Danio rerio LOC569982 Histone H1

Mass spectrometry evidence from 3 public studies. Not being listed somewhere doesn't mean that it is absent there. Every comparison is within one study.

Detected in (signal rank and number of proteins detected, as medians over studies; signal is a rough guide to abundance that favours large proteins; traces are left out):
sperm  no. 42 of 4700 (1 study)
testis  no. 110 of 1100 (1 study)
liver  no. 420 of 3000 (2 studies, 380 to 460)